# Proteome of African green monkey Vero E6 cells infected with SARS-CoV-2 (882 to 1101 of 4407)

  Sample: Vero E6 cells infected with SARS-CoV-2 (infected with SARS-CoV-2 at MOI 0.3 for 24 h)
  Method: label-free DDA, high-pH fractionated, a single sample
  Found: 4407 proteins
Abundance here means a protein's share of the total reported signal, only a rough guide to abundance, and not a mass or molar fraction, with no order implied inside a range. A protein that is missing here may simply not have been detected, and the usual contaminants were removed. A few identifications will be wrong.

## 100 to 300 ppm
High mobility group AT-hook 2 (A0A0D9QWK1); NAC-A/B domain-containing protein (A0A0D9QYA3); small monomeric GTPase (A0A0D9R7C5); Profilin (A0A0D9RGK7); Argininosuccinate synthase (A0A0D9RQG6); Peptidyl-prolyl cis-trans isomerase D (A0A0D9S1U7); ATP synthase subunit (A0A0D9S3L6); Small nuclear ribonucleoprotein G (A0A0D9S9T8).
Elongation factor 1-beta (A0A0D9SBF5); ATP binding cassette subfamily C member 3 (ABCC3) [A0A0D9QZK1]; Acetyl-CoA acyltransferase 1 (ACAA1) [A0A0D9RPI0]; Actin related protein 1B (ACTR1B) [A0A0D9RXH9]; Acylaminoacyl-peptide hydrolase (APEH) [A0A0D9RR27]; Apolipoprotein E (APOE) [A0A0D9S1R0]; Atlastin GTPase 3 (ATL3) [A0A0D9R3F9]; Basic leucine zipper and W2 domains 1 (BZW1) [A0A0D9REY7].
Chromobox 3 (CBX3) [A0A0D9RNX8]; Cyclin dependent kinase 6 (CDK6) [A0A0D9RJK6]; Chromatin target of PRMT1 (CHTOP) [A0A0D9S5N0]; Cytoskeleton associated protein 5 (CKAP5) [A0A0D9R056]; Canopy FGF signaling regulator 2 (CNPY2) [A0A0D9QYR0]; Coatomer subunit beta (COPB1) [A0A0D9QXF2]; Cytochrome c oxidase subunit 6A, mitochondrial (COX6A1) [A0A0D9S4I3]; DnaJ homolog subfamily A member 1 (DNAJA1) [Q95JF4].
DnaJ homolog subfamily C member 10 (DNAJC10) [A0A0D9RJS8]; DnaJ heat shock protein family (Hsp40) member C9 (DNAJC9) [A0A0D9R8J7]; Destrin, actin depolymerizing factor (DSTN) [A0A0D9RGV9]; Dual specificity protein phosphatase (DUSP3) [A0A0D9S155]; Enoyl-CoA delta isomerase 1 (ECI1) [A0A0D9REB6]; Eukaryotic translation initiation factor 2 subunit alpha (EIF2S1) [A0A0D9RLK1]; Eukaryotic translation initiation factor 3 subunit E (EIF3E) [A0A0D9RH15]; Eukaryotic translation initiation factor 4B (EIF4B) [A0A0D9QZT6].
Extended synaptotagmin 2 (ESYT2) [A0A0D9R253]; 40S ribosomal protein S30 (FAU) [A0A0D9R5N6]; Flotillin (FLOT1) [A0A0D9R7F4]; Ferritin (FTL) [A0A0D9S334]; Lactoylglutathione lyase (GLO1) [A0A0D9RDZ4]; G protein subunit beta 2 (GNB2) [A0A0D9RZB5]; Growth factor receptor bound protein 7 (GRB7) [A0A0D9S379]; High mobility group nucleosomal binding domain 4 (HMGN4) [A0A0D9R6G4].
HECT, UBA and WWE domain containing E3 ubiquitin protein ligase 1 (HUWE1) [A0A0D9RJB7]; Isocitrate dehydrogenase (IDH3A) [A0A0D9RQJ2]; Gamma-interferon-inducible protein 16 (IFI16) [T2F9S9]; Importin 7 (IPO7) [A0A0D9QWT3]; Integrin beta (ITGB2) [A0A0D9R574]; Integrin beta (ITGB3) [A0A0D9QUZ5]; Kynurenine aminotransferase 3 (KYAT3) [A0A0D9S6T8]; Laminin subunit beta 1 (LAMB1) [A0A0D9RFW2].
LEM domain containing 2 (LEMD2) [A0A0D9RBE0]; Methionine adenosyltransferase 2 subunit beta (MAT2B) [A0A0D9RCY8]; Microsomal glutathione S-transferase 3 (MGST3) [A0A0D9RED5]; Myosin IB (MYO1B) [A0A0D9RI00]; Nicotinamide phosphoribosyltransferase (NAMPT) [A0A0D9RG91]; NHS like 3 (NHSL3) [A0A0D9S7W3]; Nucleolar and coiled-body phosphoprotein 1 (NOLC1) [A0A0D9QZI5]; Phenazine biosynthesis like protein domain containing (PBLD) [A0A0D9R5B2].
Pterin-4 alpha-carbinolamine dehydratase 1 (PCBD1) [A0A0D9R7R9]; PP28 domain-containing protein (PDAP1) [A0A0D9RYX4]; Programmed cell death 11 (PDCD11) [A0A0D9QZ69]; Phosphogluconate dehydrogenase (PGD) [A0A0D9S8N9]; Phosphoglucomutase 2 (PGM2) [A0A0D9RWA7]; Progesterone receptor membrane component 2 (PGRMC2) [A0A0D9S0U5]; Pinin, desmosome associated protein (PNN) [A0A0D9RS87]; Pyridoxamine 5-phosphate oxidase (PNPO) [A0A0D9S3P2].
DNA polymerase delta interacting protein 3 (POLDIP3) [A0A0D9R027]; Pyrophosphatase (inorganic) 1 (PPA1) [A0A0D9R7D9]; Peptidyl-prolyl cis-trans isomerase (PPIF) [A0A0D9RAD8]; Protein phosphatase 1 regulatory subunit (PPP1R12A) [A0A0D9QVC9]; Prolyl endopeptidase (PREP) [A0A0D9RQG8]; Pre-mRNA processing factor 40 homolog A (PRPF40A) [A0A0D9RTY2]; Proteasome subunit beta (PSMB6) [A0A0D9RKR9]; Proteasome 26S subunit, non-ATPase 13 (PSMD13) [A0A0D9RFK8].
Proteasome 26S subunit, non-ATPase 5 (PSMD5) [A0A0D9RL72]; Tyrosine-protein phosphatase non-receptor type (PTPN11) [A0A0D9S3Y2]; Pyrroline-5-carboxylate reductase (PYCR2) [A0A0D9RUU6]; Regulator of chromosome condensation 1 (RCC1) [A0A0D9S810]; Ras homolog family member A (RHOA) [A0A0D9RRD7]; Replication protein A3 (RPA3) [A0A0D9RL03]; Ribosomal protein S6 kinase (RPS6KA3) [A0A0D9RPY4]; Ribonucleoside-diphosphate reductase (RRM1) [A0A0D9QW69].
SAP domain containing ribonucleoprotein (SARNP) [A0A0D9QZ24]; SBDS ribosome maturation factor (SBDS) [A0A0D9S0A2]; Stromal cell derived factor 4 (SDF4) [A0A0D9S8Z2]; Succinate dehydrogenase [ubiquinone] iron-sulfur subunit, mitochondrial (SDHB) [A0A0D9S8F8]; SEC31 homolog A, COPII coat complex component (SEC31A) [A0A0D9QWQ0]; Splicing factor 3a subunit 2 (SF3A2) [A0A0D9RH26]; Mitochondrial dicarboxylate carrier (SLC25A10) [A0A0D9S4L8]; Solute carrier family 25 member 24 (SLC25A24) [A0A0D9S6L4].
Structural maintenance of chromosomes protein (SMC2) [A0A0D9RFT6]; Structural maintenance of chromosomes protein (SMC4) [A0A0D9RIJ4]; Structural maintenance of chromosomes flexible hinge domain containing 1 (SMCHD1) [A0A0D9RYE5]; Small nuclear ribonucleoprotein-associated protein (SNRPB) [A0A0D9REM0]; Sorting nexin (SNX5) [A0A0D9RGL8]; Sepiapterin reductase (SPR) [A0A0D9RS19]; Serine and arginine rich splicing factor 9 (SRSF9) [A0A0D9S4J2]; Sad1 and UNC84 domain containing 2 (SUN2) [A0A0D9R2D4].
TATA-box binding protein associated factor 15 (TAF15) [A0A0D9R1Q0]; Testin (TES) [Q2IBA3]; Transcription factor A, mitochondrial (TFAM) [A0A0D9R4L8]; Transmembrane p24 trafficking protein 9 (TMED9) [A0A0D9R8P2]; Tankyrase 1 binding protein 1 (TNKS1BP1) [A0A0D9R0V0]; Translocase of outer mitochondrial membrane 70 (TOMM70) [A0A0D9R171]; Tumor protein p53 binding protein 1 (TP53BP1) [A0A0D9R9T7]; Tripeptidyl peptidase 2 (TPP2) [A0A0D9RY25].
Translin (TSN) [A0A0D9RVY0]; Tubulin gamma chain (TUBG1) [A0A0D9S1P2]; Twinfilin actin binding protein 1 (TWF1) [A0A0D9R381]; Twinfilin actin binding protein 2 (TWF2) [A0A0D9RMU2]; UBX domain protein 4 (UBXN4) [A0A0D9RUV7]; WD repeat domain 77 (WDR77) [A0A0D9S6G1].

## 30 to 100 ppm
Ribonucloprotein (A0A0D9R0E9); V-type proton ATPase subunit D (A0A0D9RLK7); Aldo_ket_red domain-containing protein (A0A0D9RN97); Reticulon (A0A0D9RNM3); J domain-containing protein (A0A0D9S815); Prothymosin alpha (A0A0D9S965); Acetyl-CoA carboxylase alpha (ACACA) [A0A0D9R188]; LMWPc domain-containing protein (ACP1) [A0A0D9R3C5]; Acyl-CoA synthetase family member 2 (ACSF2) [A0A0D9QZE0]; Acyl-CoA synthetase long chain family member 1 (ACSL1) [A0A0D9S2F9]; Adenylosuccinate lyase (ADSL) [A0A0D9R111]; Activator of HSP90 ATPase activity 1 (AHSA1) [A0A0D9RH65]; Aldehyde dehydrogenase (ALDH3A2) [A0A0D9R678]; AP complex subunit beta (AP2B1) [A0A0D9R1R5]; NAD(P)H-hydrate epimerase (APOA1BP) [A0A0D9S4T8]; Adenine phosphoribosyltransferase (APRT) [A0A0D9S2Q6]; Guided entry of tail-anchored proteins factor 3, ATPase (ASNA1) [A0A0D9R2N3]; V-type proton ATPase subunit a (ATP6V0A1) [A0A0D9S1T3]; BUB3 mitotic checkpoint protein (BUB3) [A0A0D9QWZ1]; Chromosome 11 open reading frame 58 (C11orf58) [A0A0D9QXJ2]; CDV3 homolog (CDV3) [A0A0D9RE37]; Charged multivesicular body protein 4B (CHMP4B) [A0A0D9RIG4]; Clathrin light chain (CLTB) [A0A0D9RAG9]; Coatomer protein complex subunit beta 2 (COPB2) [A0A0D9RFH5]; LIM zinc-binding domain-containing protein (CRIP1) [A0A0D9RAI2]; Death associated protein 3 (DAP3) [A0A0D9S561].
CAP-Gly domain-containing protein (DCTN1) [A0A0D9RSQ4]; DEAD-box helicase 19A (DDX19A) [A0A0D9QWR2]; Aspartyl aminopeptidase (DNPEP) [A0A0D9R6T9]; Dynein cytoplasmic 1 intermediate chain 2 (DYNC1I2) [A0A0D9RQP9]; GST C-terminal domain-containing protein (EEF1E1) [A0A0D9R504]; Eukaryotic translation initiation factor 4 gamma 2 (EIF4G2) [A0A0D9QX32]; ER membrane protein complex subunit 1 (EMC1) [A0A0D9S8E3]; EMAP like 4 (EML4) [A0A0D9RJB8]; Erythrocyte membrane protein band 4.1 like 3 (EPB41L3) [A0A0D9RYC3]; Ependymin related 1 (EPDR1) [A0A0D9RRF1]; Epidermal growth factor receptor pathway substrate 8 (EPS8) [A0A0D9R7J7]; Fas associated factor family member 2 (FAF2) [A0A0D9RAG2]; Fragile X mental retardation 1 (FMR1) [A0A0D9R4K7]; Fascin (FSCN1) [A0A0D9RYK8]; pre-rRNA processing protein FTSJ3 (FTSJ3) [A0A0D9QV96]; Polypeptide N-acetylgalactosaminyltransferase (GALNT2) [A0A0D9RDX9]; Elongation factor G, mitochondrial (GFM1) [A0A0D9RIA7]; H1 histone family member X (H1FX) [A0A0D9SBU2]; Hexose-6-phosphate dehydrogenase/glucose 1-dehydrogenase (H6PD) [A0A0D9S8Q1]; Isocitrate dehydrogenase (IDH3B) [A0A0D9RF02]; Inverted formin, FH2 and WH2 domain containing (INF2) [A0A0D9RBI6]; Laminin subunit gamma 1 (LAMC1) [A0A0D9RJJ4]; Late endosomal/lysosomal adaptor, MAPK and MTOR activator 1 (LAMTOR1) [A0A0D9QW08]; LDL receptor related protein 1 (LRP1) [A0A0D9QY32]; LDL receptor related protein 2 (LRP2) [A0A0D9RRU3]; LUC7 like 2, pre-mRNA splicing factor (LUC7L2) [A0A0D9R7S5].
Malectin (MLEC) [A0A0D9S4L0]; Sulfurtransferase (MPST) [A0A0D9R5J6]; Mitochondrial ribosomal protein L3 (MRPL3) [A0A0D9RDQ0]; Mitochondrial ribosome recycling factor (MRRF) [A0A0D9RLQ3]; DNA mismatch repair protein Msh2 (MSH2) [Q5XXB5]; Nicalin (NCLN) [A0A0D9RFP2]; NADH:ubiquinone oxidoreductase core subunit S2 (NDUFS2) [A0A0D9S3D8]; Nucleoside diphosphate kinase (NME1) [A0A0D9QZN2]; NOP2/Sun RNA methyltransferase 2 (NSUN2) [A0A0D9RXN5]; Nucleobindin 1 (NUCB1) [A0A0D9S327]; Nucleoporin 214 (NUP214) [A0A0D9RQP3]; Ubiquitin thioesterase (OTUB1) [A0A0D9R3I8]; Programmed cell death 5 (PDCD5) [A0A0D9QXQ1]; PDZ and LIM domain 7 (PDLIM7) [A0A0D9R8T1]; Phosphatidylinositol binding clathrin assembly protein (PICALM) [A0A0D9QUJ2]; Pleckstrin homology domain containing A5 (PLEKHA5) [A0A0D9R6X0]; Pre-mRNA processing factor 31 (PRPF31) [A0A0D9S5I9]; Pre-mRNA processing factor 6 (PRPF6) [A0A0D9RVW9]; Proteasome subunit beta (PSMB3) [A0A0D9S3F8]; Proteasome 26S subunit, non-ATPase 6 (PSMD6) [A0A0D9RHR4]; Phosphotriesterase related (PTER) [A0A0D9RK17]; RAB10, member RAS oncogene family (RAB10) [A0A0D9R8L7]; Rac family small GTPase 1 (RAC1) [A0A0D9RYP7]; RNA binding motif protein 3 (RBM3) [A0A0D9RLC1]; Arginyl aminopeptidase (RNPEP) [A0A0D9RNL2]; Ribosome biogenesis regulatory protein (RRS1) [A0A0D9SB50].
SAMM50 sorting and assembly machinery component (SAMM50) [A0A0D9QZM1]; Sin3A associated protein 18 (SAP18) [A0A0D9RZV9]; Spliceosome associated factor 1, recruiter of U4/U6.U5 tri-snRNP (SART1) [A0A0D9R6V3]; Sterol carrier protein 2 (SCP2) [A0A0D9S792]; SEC23 interacting protein (SEC23IP) [A0A0D9QXE9]; Protein transport protein Sec61 subunit beta (SEC61B) [A0A0D9RFA7]; Solute carrier family 25 member 12 (SLC25A12) [A0A0D9RQN5]; Solute carrier family 3 member 2 (SLC3A2) [A0A0D9R354]; SRA stem-loop interacting RNA binding protein (SLIRP) [A0A0D9RH50]; SAFB like transcription modulator (SLTM) [A0A0D9RHV5]; Spermine synthase (SMS) [A0A0D9RPM4]; Small nuclear ribonucleoprotein U5 subunit 40 (SNRNP40) [A0A0D9S7Z2]; SNW domain containing 1 (SNW1) [A0A0D9RH40]; Sperm associated antigen 9 (SPAG9) [A0A0D9QZM9]; Sequestosome 1 (SQSTM1) [A0A0D9R7K5]; Signal recognition particle subunit SRP68 (SRP68) [A0A0D9QY64]; Signal sequence receptor subunit 4 (SSR4) [A0A0D9R3H4]; Syntaxin binding protein 2 (STXBP2) [A0A0D9R7K6]; SGT1 homolog, MIS12 kinetochore complex assembly cochaperone (SUGT1) [A0A0D9RYJ2]; Transcription elongation factor SPT5 (SUPT5H) [A0A0D9QV00]; Tubulin folding cofactor D (TBCD) [A0A0D9S509]; Transcription elongation regulator 1 (TCERG1) [A0A0D9RIJ9]; Treacle ribosome biogenesis factor 1 (TCOF1) [A0A0D9RGL9]; Transmembrane p24 trafficking protein 4 (TMED4) [A0A0D9RSY6]; Tropomodulin 3 (TMOD3) [A0A0D9RG02]; Transportin 1 (TNPO1) [A0A0D9RSW2].
Tubulin beta chain (TUBB4A) [A0A0D9RB46]; U2 snRNP associated SURP domain containing (U2SURP) [A0A0D9RFZ0]; Ubiquitin recognition factor in ER associated degradation 1 (UFD1) [A0A0D9RGZ9]; WW domain binding protein 11 (WBP11) [A0A0D9R7R6]; YLP motif containing 1 (YLPM1) [A0A0D9RIP3]; Zyxin (ZYX) [A0A0D9R4E3].